## 4930544G11Rik RIKEN cDNA 4930544G11 gene in Mus musculus

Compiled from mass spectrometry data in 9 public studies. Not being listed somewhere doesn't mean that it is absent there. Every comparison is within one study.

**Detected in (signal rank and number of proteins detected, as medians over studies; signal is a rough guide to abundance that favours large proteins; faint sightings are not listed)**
reticulocytes [#880 of 2000 (1 study)]
sperm [#1300 of 4200 (3 studies, 1000 to 2800)]
testis [#2700 of 4400 (3 studies, 2400 to 2900)]

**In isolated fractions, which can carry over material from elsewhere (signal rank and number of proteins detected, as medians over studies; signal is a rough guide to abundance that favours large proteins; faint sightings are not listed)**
striatum, synaptosomes [#600 of 7800 (1 study)]

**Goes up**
brain of C57BL/6J mice; 4 weeks vs 1 week of age: 3.1x (n=9)
kidney of C57BL/6J mice; 4 weeks vs 1 week of age: 1.6x (n=10)